**trpA – Tryptophan synthase alpha chain in Pseudomonas aeruginosa [P07344]**

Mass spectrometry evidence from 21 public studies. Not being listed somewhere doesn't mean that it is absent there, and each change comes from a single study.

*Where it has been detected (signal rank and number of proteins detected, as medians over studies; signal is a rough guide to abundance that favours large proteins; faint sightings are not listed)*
* intracellular in epithelial cells (Pseudomonas aeruginosa with Homo sapiens)	rank 780 of 4200 (1 study)
* cultured cells	rank 780 of 2700 (19 studies, middle half 670 to 1100)
* cultured cells (Pseudomonas aeruginosa with Pseudomonas phage phiKZ)	rank 1200 of 3000 (2 studies, 950 to 1400)
* cultured cells (Pseudomonas aeruginosa with Pseudomonas phage WCHPA-P1)	rank 1300 of 3400 (1 study)

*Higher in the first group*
* nutrient-replete growth vs 48 h nitrogen starvation [Pseudomonas aeruginosa UCBPP-PA14 cells in MOPS minimal medium]: 3.6× (n=4)

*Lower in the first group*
* two trpL leader mutations vs miaA deletion alone [Pseudomonas aeruginosa PA14 cultures]: 2.9× (n=3)